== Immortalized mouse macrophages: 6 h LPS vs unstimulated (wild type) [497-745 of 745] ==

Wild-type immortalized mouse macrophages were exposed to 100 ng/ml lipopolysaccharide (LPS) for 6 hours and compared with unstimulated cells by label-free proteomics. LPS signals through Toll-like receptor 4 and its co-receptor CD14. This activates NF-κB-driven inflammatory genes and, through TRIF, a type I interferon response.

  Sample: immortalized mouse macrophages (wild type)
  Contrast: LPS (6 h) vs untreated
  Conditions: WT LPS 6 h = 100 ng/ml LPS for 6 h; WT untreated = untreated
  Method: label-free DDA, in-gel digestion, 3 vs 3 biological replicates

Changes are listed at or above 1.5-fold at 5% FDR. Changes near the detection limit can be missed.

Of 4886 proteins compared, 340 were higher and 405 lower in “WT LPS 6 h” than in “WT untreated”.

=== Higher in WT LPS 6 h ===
  Tut4 Terminal uridylyltransferase 4 [B2RX14] — 1.7×, 3/3 agree
  Rpl32 Large ribosomal subunit protein eL32 [P62911] — 1.7×, 3/3 agree
  Pals2 Protein PALS2 [Q9JLB0] — 1.7×, 3/3 agree
  Rbm27 RNA-binding protein 27 [Q5SFM8] — 1.7×, 3/3 agree
  Gas7 Growth arrest-specific protein 7 [Q60780] — 1.7×, 3/3 agree
  Chd1l Chromodomain-helicase-DNA-binding protein 1-like [Q9CXF7] — 1.7×, 3/3 agree
  Rps23 Small ribosomal subunit protein uS12 [P62267] — 1.7×, 3/3 agree
  Pih1d1 PIH1 domain-containing protein 1 [Q9CQJ2] — 1.7×, 3/3 agree
  Ehd1 EH domain-containing protein 1 [Q9WVK4] — 1.7×, 3/3 agree
  Nlrp3 NACHT, LRR and PYD domains-containing protein 3 [Q8R4B8] — 1.7×, 3/3 agree
  Zpr1 Zinc finger protein ZPR1 [Q62384] — 1.7×, 3/3 agree
  Atr Serine/threonine-protein kinase ATR [Q9JKK8] — 1.7×, 3/3 agree
  Akap8 A-kinase anchor protein 8 [Q9DBR0] — 1.7×, 3/3 agree
  Rif1 Telomere-associated protein RIF1 [Q6PR54] — 1.7×, 3/3 agree
  Wrnip1 ATPase WRNIP1 [Q91XU0] — 1.6×, 3/3 agree
  Dhx30 ATP-dependent RNA helicase DHX30 [Q99PU8] — 1.6×, 3/3 agree
  Ube2d3 Ubiquitin-conjugating enzyme E2 D3 [P61079] — 1.6×, 3/3 agree
  Aarsd1 Alanyl-tRNA editing protein Aarsd1 [Q3THG9] — 1.6×, 3/3 agree
  Apoo MICOS complex subunit Mic26 [Q9DCZ4] — 1.6×, 3/3 agree
  Utp18 U3 small nucleolar RNA-associated protein 18 homolog [Q5SSI6] — 1.6×, 3/3 agree
  Ikbke Inhibitor of nuclear factor kappa-B kinase subunit epsilon [Q9R0T8] — 1.6×, 3/3 agree
  Rrp15 RRP15-like protein [Q9CYX7] — 1.6×, 3/3 agree
  Tpd52 Tumor protein D52 [Q62393] — 1.6×, 3/3 agree
  Ube2s Ubiquitin-conjugating enzyme E2 S [Q921J4] — 1.6×, 3/3 agree
  Pdk3 [Pyruvate dehydrogenase (acetyl-transferring)] kinase isozyme 3, mitochondrial [Q922H2] — 1.6×, 3/3 agree
  Nudcd2 NudC domain-containing protein 2 [Q9CQ48] — 1.6×, 3/3 agree
  Adam17 Disintegrin and metalloproteinase domain-containing protein 17 [Q9Z0F8] — 1.6×, 3/3 agree
  Nfyc Nuclear transcription factor Y subunit gamma [P70353] — 1.6×, 3/3 agree
  Fmr1 Fragile X messenger ribonucleoprotein 1 [P35922] — 1.6×, 3/3 agree
  Mphosph10 U3 small nucleolar ribonucleoprotein protein MPP10 [Q810V0] — 1.6×, 3/3 agree
  Metap2 Methionine aminopeptidase 2 [O08663] — 1.6×, 3/3 agree
  Eif4b Eukaryotic translation initiation factor 4B [Q8BGD9] — 1.6×, 3/3 agree
  Ccar1 Cell division cycle and apoptosis regulator protein 1 [Q8CH18] — 1.6×, 3/3 agree
  Sumo2 Small ubiquitin-related modifier 2 [P61957] — 1.6×, 3/3 agree
  Ngdn Neuroguidin [Q9DB96] — 1.6×, 3/3 agree
  Cd86 T-lymphocyte activation antigen CD86 [P42082] — 1.6×, 3/3 agree
  Top3b DNA topoisomerase 3-beta-1 [Q9Z321] — 1.6×, 3/3 agree
  Rpl17 Large ribosomal subunit protein uL22 [Q9CPR4] — 1.6×, 3/3 agree
  Creld2 Protein disulfide isomerase Creld2 [Q9CYA0] — 1.6×, 3/3 agree
  Fcer1g High affinity immunoglobulin epsilon receptor subunit gamma [P20491] — 1.6×, 3/3 agree
  Zfr Zinc finger RNA-binding protein [O88532] — 1.6×, 3/3 agree
  Ddx24 ATP-dependent RNA helicase DDX24 [Q9ESV0] — 1.6×, 3/3 agree
  Nrp2 Neuropilin-2 [O35375] — 1.6×, 3/3 agree
  Frmd8 FERM domain-containing protein 8 [Q3UFK8] — 1.6×, 3/3 agree
  Esyt2 Extended synaptotagmin-2 [Q3TZZ7] — 1.6×, 3/3 agree
  Cnot9 CCR4-NOT transcription complex subunit 9 [Q9JKY0] — 1.6×, 3/3 agree
  Sarnp SAP domain-containing ribonucleoprotein [Q9D1J3] — 1.6×, 3/3 agree
  Dohh Deoxyhypusine hydroxylase [Q99LN9] — 1.6×, 3/3 agree
  Rrp12 RRP12-like protein [Q6P5B0] — 1.6×, 3/3 agree
  Ubap2 Ubiquitin-associated protein 2 [Q91VX2] — 1.6×, 3/3 agree
  Emb Embigin [P21995] — 1.6×, 3/3 agree
  Ube2c Ubiquitin-conjugating enzyme E2 C [Q9D1C1] — 1.6×, 3/3 agree
  Cgas Cyclic GMP-AMP synthase [Q8C6L5] — 1.6×, 3/3 agree
  Bud13 BUD13 homolog [Q8R149] — 1.6×, 3/3 agree
  Acbd6 Acyl-CoA-binding domain-containing protein 6 [Q9D061] — 1.6×, 3/3 agree
  Gatad2a Transcriptional repressor p66 alpha [Q8CHY6] — 1.6×, 3/3 agree
  Rpl13 Large ribosomal subunit protein eL13 [P47963] — 1.6×, 3/3 agree
  Txlna Alpha-taxilin [Q6PAM1] — 1.6×, 3/3 agree
  Dnph1 5-hydroxymethyl-dUMP N-hydrolase [Q80VJ3] — 1.6×, 3/3 agree
  Rpl18 Large ribosomal subunit protein eL18 [P35980] — 1.5×, 3/3 agree
  Mcat Malonyl-CoA-acyl carrier protein transacylase, mitochondrial [Q8R3F5] — 1.5×, 3/3 agree
  Sart1 U4/U6.U5 tri-snRNP-associated protein 1 [Q9Z315] — 1.5×, 3/3 agree
  Lig3 DNA ligase 3 [P97386] — 1.5×, 3/3 agree
  Larp4 La-related protein 4 [Q8BWW4] — 1.5×, 3/3 agree
  Rps20 Small ribosomal subunit protein uS10 [P60867] — 1.5×, 3/3 agree
  Rpl10 Large ribosomal subunit protein uL16 [Q6ZWV3] — 1.5×, 3/3 agree
  Rps29 Small ribosomal subunit protein uS14 [P62274] — 1.5×, 3/3 agree
  Ncbp2 Nuclear cap-binding protein subunit 2 [Q9CQ49] — 1.5×, 3/3 agree
  Srsf2 Serine/arginine-rich splicing factor 2 [Q62093] — 1.5×, 3/3 agree
  Nolc1 Nucleolar and coiled-body phosphoprotein 1 [E9Q5C9] — 1.5×, 3/3 agree
  Tra2a Transformer-2 protein homolog alpha [Q6PFR5] — 1.5×, 3/3 agree
  Smpdl3b Acid sphingomyelinase-like phosphodiesterase 3b [P58242] — 1.5×, 3/3 agree
  Sqstm1 Sequestosome-1 [Q64337] — 1.5×, 3/3 agree
  Ascc1 Activating signal cointegrator 1 complex subunit 1 [Q9D8Z1] — 1.5×, 3/3 agree
  Rps24 Small ribosomal subunit protein eS24 [P62849] — 1.5×, 3/3 agree
  Rwdd1 RWD domain-containing protein 1 [Q9CQK7] — 1.5×, 3/3 agree
  Rpl7 Large ribosomal subunit protein uL30 [P14148] — 1.5×, 3/3 agree
  Tcerg1 Transcription elongation regulator 1 [Q8CGF7] — 1.5×, 3/3 agree
  Ctsf Cathepsin F [Q9R013] — 1.5×, 3/3 agree
  Fus RNA-binding protein FUS [P56959] — 1.5×, 3/3 agree
  Bcl2l13 Bcl-2-like protein 13 [P59017] — 1.5×, 3/3 agree
  Dbi Acyl-CoA-binding protein [P31786] — 1.5×, 3/3 agree
  Igf2bp3 Insulin-like growth factor 2 mRNA-binding protein 3 [Q9CPN8] — 1.5×, 3/3 agree
  Ewsr1 RNA-binding protein EWS [Q61545] — 1.5×, 3/3 agree
  Ybx3 Y-box-binding protein 3 [Q9JKB3] — 1.5×, 3/3 agree
  Tuba1a Tubulin alpha-1A chain [P68369] — 1.5×, 3/3 agree
  Rae1 mRNA export factor [Q8C570] — 1.5×, 3/3 agree

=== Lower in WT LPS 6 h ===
  Arrb1 Beta-arrestin-1 [Q8BWG8] — 1.9×, 3/3 agree
  Selenoh Selenoprotein H [Q3UQA7] — 1.9×, 3/3 agree
  Psmc4 26S proteasome regulatory subunit 6B [P54775] — 1.9×, 3/3 agree
  Parp9 Protein mono-ADP-ribosyltransferase PARP9 [Q8CAS9] — 1.9×, 3/3 agree
  Hexa Beta-hexosaminidase subunit alpha [P29416] — 1.8×, 3/3 agree
  Rab32 Ras-related protein Rab-32 [Q9CZE3] — 1.8×, 3/3 agree
  Ciao3 Cytosolic iron-sulfur assembly component 3 [Q7TMW6] — 1.8×, 3/3 agree
  Rnh1 Ribonuclease inhibitor [Q91VI7] — 1.8×, 3/3 agree
  Ahcyl2 Putative adenosylhomocysteinase 3 [Q68FL4] — 1.8×, 3/3 agree
  Spdl1 Protein Spindly [Q923A2] — 1.8×, 3/3 agree
  Ndufaf5 Arginine-hydroxylase NDUFAF5, mitochondrial [A2APY7] — 1.8×, 3/3 agree
  Capza2 F-actin-capping protein subunit alpha-2 [P47754] — 1.8×, 3/3 agree
  Prdx5 Peroxiredoxin-5, mitochondrial [P99029] — 1.8×, 3/3 agree
  Card9 Caspase recruitment domain-containing protein 9 [A2AIV8] — 1.8×, 3/3 agree
  Cryz Quinone oxidoreductase [P47199] — 1.8×, 3/3 agree
  Cebpz CCAAT/enhancer-binding protein zeta [P53569] — 1.8×, 3/3 agree
  Lgmn Legumain [O89017] — 1.8×, 3/3 agree
  Soat1 Sterol O-acyltransferase 1 [Q61263] — 1.8×, 3/3 agree
  Cat Catalase [P24270] — 1.8×, 3/3 agree
  Gbe1 1,4-alpha-glucan-branching enzyme [Q9D6Y9] — 1.8×, 3/3 agree
  Tax1bp3 Tax1-binding protein 3 [Q9DBG9] — 1.8×, 3/3 agree
  Itgam Integrin alpha-M [P05555] — 1.8×, 3/3 agree
  Itgb5 Integrin beta-5 [O70309] — 1.8×, 3/3 agree
  Ctsl Procathepsin L [P06797] — 1.8×, 3/3 agree
  Strap Serine-threonine kinase receptor-associated protein [Q9Z1Z2] — 1.8×, 3/3 agree
  Pls3 Plastin-3 [Q99K51] — 1.8×, 3/3 agree
  Pi4k2a Phosphatidylinositol 4-kinase type 2-alpha [Q2TBE6] — 1.8×, 3/3 agree
  Ero1a ERO1-like protein alpha [Q8R180] — 1.8×, 3/3 agree
  Septin8 Septin-8 [Q8CHH9] — 1.8×, 3/3 agree
  Mvp Major vault protein [Q9EQK5] — 1.8×, 3/3 agree
  Mpst 3-mercaptopyruvate sulfurtransferase [Q99J99] — 1.8×, 3/3 agree
  Rab9a Ras-related protein Rab-9A [Q9R0M6] — 1.8×, 3/3 agree
  Tmx2 Thioredoxin-related transmembrane protein 2 [Q9D710] — 1.8×, 3/3 agree
  Arl8b ADP-ribosylation factor-like protein 8B [Q9CQW2] — 1.8×, 3/3 agree
  Itgav Integrin alpha-V [P43406] — 1.8×, 3/3 agree
  Hmox1 Heme oxygenase 1 [P14901] — 1.8×, 3/3 agree
  Arhgef10l Rho guanine nucleotide exchange factor 10-like protein [A2AWP8] — 1.8×, 3/3 agree
  Eno3 Beta-enolase [P21550] — 1.8×, 3/3 agree
  Anxa6 Annexin A6 [P14824] — 1.7×, 3/3 agree
  Tpd52l2 Tumor protein D54 [Q9CYZ2] — 1.7×, 3/3 agree
  Syngr1 Synaptogyrin-1 [O55100] — 1.7×, 3/3 agree
  Iah1 Isoamyl acetate-hydrolyzing esterase 1 homolog [Q9DB29] — 1.7×, 3/3 agree
  Sar1a Small COPII coat GTPase SAR1A [P36536] — 1.7×, 3/3 agree
  Aldh2 Aldehyde dehydrogenase, mitochondrial [P47738] — 1.7×, 3/3 agree
  Wdr74 WD repeat-containing protein 74 [Q8VCG3] — 1.7×, 3/3 agree
  Fip1l1 Pre-mRNA 3'-end-processing factor FIP1 [Q9D824] — 1.7×, 3/3 agree
  Pccb Propionyl-CoA carboxylase beta chain, mitochondrial [Q99MN9] — 1.7×, 3/3 agree
  Saraf Store-operated calcium entry-associated regulatory factor [Q8R3Q0] — 1.7×, 3/3 agree
  Comt Catechol O-methyltransferase [O88587] — 1.7×, 3/3 agree
  Pfkl ATP-dependent 6-phosphofructokinase, liver type [P12382] — 1.7×, 3/3 agree
  Fermt3 Fermitin family homolog 3 [Q8K1B8] — 1.7×, 3/3 agree
  Dock2 Dedicator of cytokinesis protein 2 [Q8C3J5] — 1.7×, 3/3 agree
  Rpl9 Large ribosomal subunit protein uL6 [P51410] — 1.7×, 3/3 agree
  Tmco1 Calcium load-activated calcium channel [Q921L3] — 1.7×, 3/3 agree
  Tnfaip8l2 Tumor necrosis factor alpha-induced protein 8-like protein 2 [Q9D8Y7] — 1.7×, 3/3 agree
  Gbp2 Guanylate-binding protein 2 [Q9Z0E6] — 1.7×, 3/3 agree
  Pgm2l1 Glucose 1,6-bisphosphate synthase [Q8CAA7] — 1.7×, 3/3 agree
  Alcam CD166 antigen [Q61490] — 1.7×, 3/3 agree
  Cmas N-acylneuraminate cytidylyltransferase [Q99KK2] — 1.7×, 3/3 agree
  Hm13 Signal peptide peptidase [Q9D8V0] — 1.7×, 3/3 agree
  Lrp1 Prolow-density lipoprotein receptor-related protein 1 [Q91ZX7] — 1.7×, 3/3 agree
  Ptpn12 Tyrosine-protein phosphatase non-receptor type 12 [P35831] — 1.7×, 3/3 agree
  Ugt1a7 UDP-glucuronosyltransferase 1A7 [Q6ZQM8] — 1.7×, 3/3 agree
  Rbm25 RNA-binding protein 25 [B2RY56] — 1.7×, 3/3 agree
  Arf1 ADP-ribosylation factor 1 [P84078] — 1.7×, 3/3 agree
  Rab5b Ras-related protein Rab-5B [P61021] — 1.7×, 3/3 agree
  Nagk N-acetyl-D-glucosamine kinase [Q9QZ08] — 1.7×, 3/3 agree
  Sqor Sulfide:quinone oxidoreductase, mitochondrial [Q9R112] — 1.7×, 3/3 agree
  Apeh Acylamino-acid-releasing enzyme [Q8R146] — 1.7×, 3/3 agree
  Acads Short-chain specific acyl-CoA dehydrogenase, mitochondrial [Q07417] — 1.7×, 3/3 agree
  Rab14 Ras-related protein Rab-14 [Q91V41] — 1.7×, 3/3 agree
  Uvrag UV radiation resistance-associated protein [Q8K245] — 1.7×, 3/3 agree
  Golt1b Vesicle transport protein GOT1B [Q9CR60] — 1.7×, 3/3 agree
  Necap2 Adaptin ear-binding coat-associated protein 2 [Q9D1J1] — 1.7×, 3/3 agree
  Vps35l VPS35 endosomal protein-sorting factor-like [Q8BWQ6] — 1.7×, 3/3 agree
  Myo9b Unconventional myosin-IXb [Q9QY06] — 1.7×, 3/3 agree
  Ssr3 Translocon-associated protein subunit gamma [Q9DCF9] — 1.7×, 3/3 agree
  Pck2 Phosphoenolpyruvate carboxykinase [GTP], mitochondrial [Q8BH04] — 1.7×, 3/3 agree
  Cybc1 Cytochrome b-245 chaperone 1 [Q3TYS2] — 1.7×, 3/3 agree
  Psme2 Proteasome activator complex subunit 2 [P97372] — 1.7×, 3/3 agree
  Hnrnpul2 Heterogeneous nuclear ribonucleoprotein U-like protein 2 [Q00PI9] — 1.7×, 3/3 agree
  Gmfg Glia maturation factor gamma [Q9ERL7] — 1.7×, 3/3 agree
  Strip1 Striatin-interacting protein 1 [Q8C079] — 1.7×, 3/3 agree
  Coasy Bifunctional coenzyme A synthase [Q9DBL7] — 1.7×, 3/3 agree
  Dhodh Dihydroorotate dehydrogenase (quinone), mitochondrial [O35435] — 1.6×, 3/3 agree
  Manf Mesencephalic astrocyte-derived neurotrophic factor [Q9CXI5] — 1.6×, 3/3 agree
  Prrc1 Protein PRRC1 [Q3UPH1] — 1.6×, 3/3 agree
  Anxa3 Annexin A3 [O35639] — 1.6×, 3/3 agree
  Eif4a2 Eukaryotic initiation factor 4A-II [P10630] — 1.6×, 3/3 agree
  Prmt6 Protein arginine N-methyltransferase 6 [Q6NZB1] — 1.6×, 3/3 agree
  Pigk GPI-anchor transamidase [Q9CXY9] — 1.6×, 3/3 agree
  Serpinb6 Serpin B6 [Q60854] — 1.6×, 3/3 agree
  Rps6ka3 Ribosomal protein S6 kinase alpha-3 [P18654] — 1.6×, 3/3 agree
  Colgalt1 Procollagen galactosyltransferase 1 [Q8K297] — 1.6×, 3/3 agree
  Hsd17b11 Estradiol 17-beta-dehydrogenase 11 [Q9EQ06] — 1.6×, 3/3 agree
  Mavs Mitochondrial antiviral-signaling protein [Q8VCF0] — 1.6×, 3/3 agree
  Herc4 Probable E3 ubiquitin-protein ligase HERC4 [Q6PAV2] — 1.6×, 3/3 agree
  Maoa Amine oxidase [flavin-containing] A [Q64133] — 1.6×, 3/3 agree
  Plxnb2 Plexin-B2 [B2RXS4] — 1.6×, 3/3 agree
  Osbp Oxysterol-binding protein 1 [Q3B7Z2] — 1.6×, 3/3 agree
  Arhgap25 Rho GTPase-activating protein 25 [Q8BYW1] — 1.6×, 3/3 agree
  Babam2 BRISC and BRCA1-A complex member 2 [Q8K3W0] — 1.6×, 3/3 agree
  Hs1bp3 HCLS1-binding protein 3 [Q3TC93] — 1.6×, 3/3 agree
  Coq7 NADPH-dependent 3-demethoxyubiquinone 3-hydroxylase, mitochondrial [P97478] — 1.6×, 3/3 agree
  Txnrd1 Thioredoxin reductase 1, cytoplasmic [Q9JMH6] — 1.6×, 3/3 agree
  Inpp5d Phosphatidylinositol 3,4,5-trisphosphate 5-phosphatase 1 [Q9ES52] — 1.6×, 3/3 agree
  Nfatc2 Nuclear factor of activated T-cells, cytoplasmic 2 [Q60591] — 1.6×, 3/3 agree
  Sil1 Nucleotide exchange factor SIL1 [Q9EPK6] — 1.6×, 3/3 agree
  Cnot8 CCR4-NOT transcription complex subunit 8 [Q9D8X5] — 1.6×, 3/3 agree
  Lamtor2 Ragulator complex protein LAMTOR2 [Q9JHS3] — 1.6×, 3/3 agree
  Coq5 2-methoxy-6-polyprenyl-1,4-benzoquinol methylase, mitochondrial [Q9CXI0] — 1.6×, 3/3 agree
  Ptgs1 Prostaglandin G/H synthase 1 [P22437] — 1.6×, 3/3 agree
  Pld4 5'-3' exonuclease PLD4 [Q8BG07] — 1.6×, 3/3 agree
  Slc12a9 Solute carrier family 12 member 9 [Q99MR3] — 1.6×, 3/3 agree
  Gba1 Lysosomal acid glucosylceramidase [P17439] — 1.6×, 3/3 agree
  Hk1 Hexokinase-1 [P17710] — 1.6×, 3/3 agree
  Emc1 ER membrane protein complex subunit 1 [Q8C7X2] — 1.6×, 3/3 agree
  Atp1a1 Sodium/potassium-transporting ATPase subunit alpha-1 [Q8VDN2] — 1.6×, 3/3 agree
  Tmem43 Transmembrane protein 43 [Q9DBS1] — 1.6×, 3/3 agree
  Slc25a22 Mitochondrial glutamate carrier 1 [Q9D6M3] — 1.6×, 3/3 agree
  Mpp1 55 kDa erythrocyte membrane protein [P70290] — 1.6×, 3/3 agree
  Arl3 ADP-ribosylation factor-like protein 3 [Q9WUL7] — 1.6×, 3/3 agree
  Vim Vimentin [P20152] — 1.6×, 3/3 agree
  Comtd1 Catechol O-methyltransferase domain-containing protein 1 [Q8BIG7] — 1.6×, 3/3 agree
  Flna Filamin-A [Q8BTM8] — 1.6×, 3/3 agree
  Mccc2 Methylcrotonoyl-CoA carboxylase beta chain, mitochondrial [Q3ULD5] — 1.6×, 3/3 agree
  Fnbp1 Formin-binding protein 1 [Q80TY0] — 1.6×, 3/3 agree
  Ndufa4 Cytochrome c oxidase subunit NDUFA4 [Q62425] — 1.6×, 3/3 agree
  Rab24 Ras-related protein Rab-24 [P35290] — 1.6×, 3/3 agree
  Hibadh 3-hydroxyisobutyrate dehydrogenase, mitochondrial [Q99L13] — 1.6×, 3/3 agree
  Nup43 Nucleoporin Nup43 [P59235] — 1.6×, 3/3 agree
  Ppil1 Peptidyl-prolyl cis-trans isomerase-like 1 [Q9D0W5] — 1.6×, 3/3 agree
  Pdhb Pyruvate dehydrogenase E1 component subunit beta, mitochondrial [Q9D051] — 1.6×, 3/3 agree
  Gusb Beta-glucuronidase [P12265] — 1.6×, 3/3 agree
  Sgpl1 Sphingosine-1-phosphate lyase 1 [Q8R0X7] — 1.5×, 3/3 agree
  Aifm2 Ferroptosis suppressor protein 1 [Q8BUE4] — 1.5×, 3/3 agree
  Echs1 Enoyl-CoA hydratase, mitochondrial [Q8BH95] — 1.5×, 3/3 agree
  Afg3l2 Mitochondrial inner membrane m-AAA protease component AFG3L2 [Q8JZQ2] — 1.5×, 3/3 agree
  Plod3 Multifunctional procollagen lysine hydroxylase and glycosyltransferase LH3 [Q9R0E1] — 1.5×, 3/3 agree
  Slc25a24 Mitochondrial adenyl nucleotide antiporter SLC25A24 [Q8BMD8] — 1.5×, 3/3 agree
  Acaa2 3-ketoacyl-CoA thiolase, mitochondrial [Q8BWT1] — 1.5×, 3/3 agree
  Idh1 Isocitrate dehydrogenase [NADP] cytoplasmic [O88844] — 1.5×, 3/3 agree
  Rdh11 Retinol dehydrogenase 11 [Q9QYF1] — 1.5×, 3/3 agree
  Lamtor1 Ragulator complex protein LAMTOR1 [Q9CQ22] — 1.5×, 3/3 agree
  Ufl1 E3 UFM1-protein ligase 1 [Q8CCJ3] — 1.5×, 3/3 agree
  Abcg2 Broad substrate specificity ATP-binding cassette transporter ABCG2 [Q7TMS5] — 1.5×, 3/3 agree
  Bak1 Bcl-2 homologous antagonist/killer [O08734] — 1.5×, 3/3 agree
  Scpep1 Retinoid-inducible serine carboxypeptidase [Q920A5] — 1.5×, 3/3 agree
  Rab8b Ras-related protein Rab-8B [P61028] — 1.5×, 3/3 agree
  Pgs1 CDP-diacylglycerol--glycerol-3-phosphate 3-phosphatidyltransferase, mitochondrial [Q8BHF7] — 1.5×, 3/3 agree
  Sec61g Protein transport protein Sec61 subunit gamma [P60060] — 1.5×, 3/3 agree
  Anxa1 Annexin A1 [P10107] — 1.5×, 3/3 agree
  Tk1 Thymidine kinase, cytosolic [P04184] — 1.5×, 3/3 agree
  Abhd12 Lysophosphatidylserine lipase ABHD12 [Q99LR1] — 1.5×, 3/3 agree
  Vwa5a von Willebrand factor A domain-containing protein 5A [Q99KC8] — 1.5×, 3/3 agree
  Pkm Pyruvate kinase PKM [P52480] — 1.5×, 3/3 agree
  Mpdu1 Mannose-P-dolichol utilization defect 1 protein [Q9R0Q9] — 1.5×, 3/3 agree
  Coq4 Ubiquinone biosynthesis protein COQ4 homolog, mitochondrial [Q8BGB8] — 1.5×, 3/3 agree
  Tsen34 tRNA-splicing endonuclease subunit Sen34 [Q8BMZ5] — 1.5×, 3/3 agree
  Coro1b Coronin-1B [Q9WUM3] — 1.5×, 3/3 agree
  Hells Lymphocyte-specific helicase [Q60848] — 1.5×, 3/3 agree
  Cyb5r3 NADH-cytochrome b5 reductase 3 [Q9DCN2] — 1.5×, 3/3 agree